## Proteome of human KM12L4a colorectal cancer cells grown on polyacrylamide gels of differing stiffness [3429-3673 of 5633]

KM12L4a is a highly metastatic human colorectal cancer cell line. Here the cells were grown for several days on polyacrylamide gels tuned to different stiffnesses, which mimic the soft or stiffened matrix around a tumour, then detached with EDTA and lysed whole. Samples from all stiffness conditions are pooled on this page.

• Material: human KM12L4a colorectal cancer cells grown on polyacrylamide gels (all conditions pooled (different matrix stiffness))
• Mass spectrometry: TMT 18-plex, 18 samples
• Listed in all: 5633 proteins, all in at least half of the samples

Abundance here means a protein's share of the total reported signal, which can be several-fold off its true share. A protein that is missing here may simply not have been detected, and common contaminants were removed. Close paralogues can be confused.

3429. PHF8 [Q9UPP1] — 35 ppm
3430. WNK2 [Q9Y3S1] — 35 ppm
3431. ERN2 [Q76MJ5] — 35 ppm
3432. RPRD1A [Q96P16] — 35 ppm
3433. IMPDH1 [P20839] — 35 ppm
3434. RAB19 [A4D1S5] — 35 ppm
3435. NIF3L1 [Q9GZT8] — 35 ppm
3436. NSUN6 [Q8TEA1] — 35 ppm
3437. GLA [P06280] — 35 ppm
3438. ACE [P12821] — 35 ppm
3439. ANKRD22 [Q5VYY1] — 35 ppm
3440. MTIF3 [Q9H2K0] — 35 ppm
3441. EMC3 [Q9P0I2] — 35 ppm
3442. TAF7 [Q15545] — 35 ppm
3443. STRN3 [Q13033] — 35 ppm
3444. CD47 [Q08722] — 35 ppm
3445. NEK7 [Q8TDX7] — 35 ppm
3446. PNKP [Q96T60] — 35 ppm
3447. GOLM1 [Q8NBJ4] — 35 ppm
3448. CHKA [P35790] — 35 ppm
3449. PDCD5 [O14737] — 35 ppm
3450. RCN2 [Q14257] — 35 ppm
3451. RPL7L1 [Q6DKI1] — 35 ppm
3452. CHAF1B [Q13112] — 35 ppm
3453. FDFT1 [P37268] — 35 ppm
3454. GRN [P28799] — 34 ppm
3455. LAMTOR1 [Q6IAA8] — 34 ppm
3456. UAP1L1 [Q3KQV9] — 34 ppm
3457. PWP1 [Q13610] — 34 ppm
3458. TIMM29 [Q9BSF4] — 34 ppm
3459. DCBLD1 [Q8N8Z6] — 34 ppm
3460. GTPBP3 [Q969Y2] — 34 ppm
3461. TFG [Q92734] — 34 ppm
3462. SLC4A7 [Q9Y6M7] — 34 ppm
3463. POLG [P54098] — 34 ppm
3464. TSPAN6 [O43657] — 34 ppm
3465. CPVL [Q9H3G5] — 34 ppm
3466. MTA3 [Q9BTC8] — 34 ppm
3467. MED24 [O75448] — 34 ppm
3468. PRKCH/PRKCE [P24723] — 34 ppm
3469. MRTFB [Q9ULH7] — 34 ppm
3470. RAB3A [P20336] — 34 ppm
3471. ZBTB7B [O15156] — 34 ppm
3472. PEX16 [Q9Y5Y5] — 34 ppm
3473. NT5C3A [Q9H0P0] — 34 ppm
3474. FUCA1 [P04066] — 34 ppm
3475. CCDC186 [Q7Z3E2] — 34 ppm
3476. ARPIN [Q7Z6K5] — 34 ppm
3477. POGLUT1 [Q8NBL1] — 34 ppm
3478. DHX40 [Q8IX18] — 34 ppm
3479. EPC1 [Q9H2F5] — 34 ppm
3480. PDE8B [O95263] — 34 ppm
3481. DDX28 [Q9NUL7] — 34 ppm
3482. GALNT6 [Q8NCL4] — 34 ppm
3483. KIFBP [Q96EK5] — 34 ppm
3484. KNL1 [Q8NG31] — 34 ppm
3485. SFXN3 [Q9BWM7] — 34 ppm
3486. PPIH [O43447] — 34 ppm
3487. RPUSD3 [Q6P087] — 34 ppm
3488. AK2 [P54819] — 34 ppm
3489. RBM15B [Q8NDT2] — 34 ppm
3490. LPGAT1 [Q92604] — 34 ppm
3491. RCOR3 [Q9P2K3] — 34 ppm
3492. ITPRID2 [P28290] — 34 ppm
3493. TVP23B/TVP23C [Q9NYZ1] — 34 ppm
3494. CTSZ [Q9UBR2] — 34 ppm
3495. ORC3 [Q9UBD5] — 34 ppm
3496. CCDC9 [Q9Y3X0] — 34 ppm
3497. SRCAP [Q6ZRS2] — 34 ppm
3498. SLC25A10 [Q9UBX3] — 34 ppm
3499. CHEK2 [O96017] — 34 ppm
3500. STEEP1 [Q9H5V9] — 34 ppm
3501. WDR55 [Q9H6Y2] — 34 ppm
3502. DCK [P27707] — 34 ppm
3503. RNPS1 [Q15287] — 34 ppm
3504. GNPTAB [Q3T906] — 34 ppm
3505. AHCYL2 [Q96HN2] — 34 ppm
3506. SMAD5/SMAD1/SMAD9 [Q99717] — 34 ppm
3507. FGD4 [Q96M96] — 34 ppm
3508. ABLIM1 [O14639] — 34 ppm
3509. RBM33 [Q96EV2] — 33 ppm
3510. HIRA [P54198] — 33 ppm
3511. NFIB [O00712] — 33 ppm
3512. CDCA2 [Q69YH5] — 33 ppm
3513. AASS [Q9UDR5] — 33 ppm
3514. REEP4 [Q9H6H4] — 33 ppm
3515. UBE2S [Q16763] — 33 ppm
3516. COQ8B [Q96D53] — 33 ppm
3517. DDAH1 [O94760] — 33 ppm
3518. QTRT2 [Q9H974] — 33 ppm
3519. REEP3 [Q6NUK4] — 33 ppm
3520. ARMC10 [Q8N2F6] — 33 ppm
3521. SOWAHC [Q53LP3] — 33 ppm
3522. UBP1 [Q9NZI7] — 33 ppm
3523. GLE1 [Q53GS7] — 33 ppm
3524. HMCES [Q96FZ2] — 33 ppm
3525. ADAP1 [O75689] — 33 ppm
3526. MRPS14 [O60783] — 33 ppm
3527. DMD [P11532] — 33 ppm
3528. LPCAT3 [Q6P1A2] — 33 ppm
3529. CYBC1 [Q9BQA9] — 33 ppm
3530. EHF [Q9NZC4] — 33 ppm
3531. ELP3 [Q9H9T3] — 33 ppm
3532. CHD7 [Q9P2D1] — 33 ppm
3533. ANO1 [Q5XXA6] — 33 ppm
3534. STRIP1 [Q5VSL9] — 33 ppm
3535. CRYZL1 [O95825] — 33 ppm
3536. HNF4A [P41235] — 33 ppm
3537. AKAP10 [O43572] — 33 ppm
3538. EMC8 [O43402] — 33 ppm
3539. LRCH1 [Q9Y2L9] — 32 ppm
3540. CHLSN [Q9BRJ6] — 32 ppm
3541. ASDURF [L0R819] — 32 ppm
3542. NT5C [Q8TCD5] — 32 ppm
3543. SCPEP1 [Q9HB40] — 32 ppm
3544. CUSTOS [Q96C57] — 32 ppm
3545. METTL17 [Q9H7H0] — 32 ppm
3546. NDUFAF4 [Q9P032] — 32 ppm
3547. CPPED1 [Q9BRF8] — 32 ppm
3548. GTF2H1 [P32780] — 32 ppm
3549. TOR1B [O14657] — 32 ppm
3550. STAU2 [Q9NUL3] — 32 ppm
3551. MARK3 [P27448] — 32 ppm
3552. UIMC1 [Q96RL1] — 32 ppm
3553. OARD1 [Q9Y530] — 32 ppm
3554. SDHD [O14521] — 32 ppm
3555. PTPRJ [Q12913] — 32 ppm
3556. RSBN1 [Q5VWQ0] — 32 ppm
3557. YIPF3 [Q9GZM5] — 32 ppm
3558. PDE4DIP [Q5VU43] — 32 ppm
3559. MSI2 [Q96DH6] — 32 ppm
3560. HPDL [Q96IR7] — 32 ppm
3561. CLDN3 [O15551] — 32 ppm
3562. RAPGEF6 [Q8TEU7] — 32 ppm
3563. ZNF761 [Q86XN6] — 32 ppm
3564. GNB2 [P62879] — 32 ppm
3565. NADK2 [Q4G0N4] — 32 ppm
3566. ZNF24 [P17028] — 32 ppm
3567. HNRNPH2 [P55795] — 32 ppm
3568. PRPF18 [Q99633] — 32 ppm
3569. STAT5B/STAT5A [P51692] — 32 ppm
3570. C19orf47 [Q8N9M1] — 32 ppm
3571. NDUFB9 [Q9Y6M9] — 32 ppm
3572. VPS72 [Q15906] — 32 ppm
3573. NCOA5 [Q9HCD5] — 32 ppm
3574. STX2 [P32856] — 32 ppm
3575. LIMS1/LIMS2 [P48059] — 31 ppm
3576. TMEM245 [Q9H330] — 31 ppm
3577. DENND10/DENND10P1 [Q8TCE6] — 31 ppm
3578. TMEM109 [Q9BVC6] — 31 ppm
3579. JPT2 [Q9H910] — 31 ppm
3580. CFL2 [Q9Y281] — 31 ppm
3581. LNPK [Q9C0E8] — 31 ppm
3582. LANCL1 [O43813] — 31 ppm
3583. GADD45GIP1 [Q8TAE8] — 31 ppm
3584. TRABD [Q9H4I3] — 31 ppm
3585. GAN [Q9H2C0] — 31 ppm
3586. TAOK1 [Q7L7X3] — 31 ppm
3587. AKT2 [P31751] — 31 ppm
3588. RNPC3 [Q96LT9] — 31 ppm
3589. VEZF1 [Q14119] — 31 ppm
3590. CHMP1B [Q7LBR1] — 31 ppm
3591. LPCAT1 [Q8NF37] — 31 ppm
3592. ITPRIP [Q8IWB1] — 31 ppm
3593. FAHD1 [Q6P587] — 31 ppm
3594. TCEA3 [O75764] — 31 ppm
3595. RHOG [P84095] — 31 ppm
3596. GPAA1 [O43292] — 31 ppm
3597. TADA3 [O75528] — 31 ppm
3598. ARRDC5 [A6NEK1] — 31 ppm
3599. MEN1 [O00255] — 31 ppm
3600. THEM4 [Q5T1C6] — 31 ppm
3601. RALGAPA2 [Q2PPJ7] — 31 ppm
3602. MAPKAPK5 [Q8IW41] — 31 ppm
3603. HS2ST1 [Q7LGA3] — 31 ppm
3604. STK26 [Q9P289] — 31 ppm
3605. FNTA [P49354] — 31 ppm
3606. RHPN2 [Q8IUC4] — 31 ppm
3607. PPP2R1B [P30154] — 31 ppm
3608. TRIP13 [Q15645] — 31 ppm
3609. TAB1 [Q15750] — 31 ppm
3610. EXOSC8 [Q96B26] — 31 ppm
3611. CCPG1 [Q9ULG6] — 31 ppm
3612. LAMP2 [P13473] — 31 ppm
3613. B2M [P61769] — 30 ppm
3614. DUS2 [Q9NX74] — 30 ppm
3615. GPRC5A [Q8NFJ5] — 30 ppm
3616. PEX3 [P56589] — 30 ppm
3617. COQ3 [Q9NZJ6] — 30 ppm
3618. ACAD8 [Q9UKU7] — 30 ppm
3619. RYBP [Q8N488] — 30 ppm
3620. CDC42EP4 [Q9H3Q1] — 30 ppm
3621. PTCD1 [O75127] — 30 ppm
3622. MPHOSPH8 [Q99549] — 30 ppm
3623. IRS2 [Q9Y4H2] — 30 ppm
3624. TTL [Q8NG68] — 30 ppm
3625. BAZ2A [Q9UIF9] — 30 ppm
3626. NSMCE2 [Q96MF7] — 30 ppm
3627. SLC29A1 [Q99808] — 30 ppm
3628. SMARCA2 [P51531] — 30 ppm
3629. USP54 [Q70EL1] — 30 ppm
3630. PARD6B [Q9BYG5] — 30 ppm
3631. GIT2 [Q14161] — 30 ppm
3632. KMT2C [Q8NEZ4] — 30 ppm
3633. MSTO1 [Q9BUK6] — 30 ppm
3634. FAM234A [Q9H0X4] — 30 ppm
3635. GPC4 [O75487] — 30 ppm
3636. UPP1 [Q16831] — 30 ppm
3637. TRAPPC3 [O43617] — 30 ppm
3638. ZNF264/ZNF805 [O43296] — 30 ppm
3639. CTTNBP2NL [Q9P2B4] — 30 ppm
3640. DVL3 [Q92997] — 30 ppm
3641. KALRN [O60229] — 30 ppm
3642. HERC1 [Q15751] — 30 ppm
3643. RNF25 [Q96BH1] — 30 ppm
3644. PCDHB13/PCDHB8 [Q9Y5F0] — 30 ppm
3645. ANKS1A [Q92625] — 30 ppm
3646. NDC80 [O14777] — 30 ppm
3647. INTS7 [Q9NVH2] — 30 ppm
3648. TELO2 [Q9Y4R8] — 30 ppm
3649. MPI [P34949] — 29 ppm
3650. PRKCZ [Q05513] — 29 ppm
3651. CREB1/ATF1 [P16220] — 29 ppm
3652. DHRS11 [Q6UWP2] — 29 ppm
3653. RPS19BP1 [Q86WX3] — 29 ppm
3654. FAH [P16930] — 29 ppm
3655. F3 [P13726] — 29 ppm
3656. ZHX2 [Q9Y6X8] — 29 ppm
3657. CIAO1 [O76071] — 29 ppm
3658. GMFB [P60983] — 29 ppm
3659. KNOP1 [Q1ED39] — 29 ppm
3660. NRF1 [Q16656] — 29 ppm
3661. PDLIM7 [Q9NR12] — 29 ppm
3662. THAP12 [O43422] — 29 ppm
3663. SRFBP1 [Q8NEF9] — 29 ppm
3664. ME3 [Q16798] — 29 ppm
3665. PPIL2 [Q13356] — 29 ppm
3666. EHMT2 [Q96KQ7] — 29 ppm
3667. MAGI3 [Q5TCQ9] — 29 ppm
3668. WASHC5 [Q12768] — 29 ppm
3669. VPS28 [Q9UK41] — 29 ppm
3670. NCK2 [O43639] — 29 ppm
3671. ALAD [P13716] — 29 ppm
3672. GALM [Q96C23] — 29 ppm
3673. UBR3 [Q6ZT12] — 29 ppm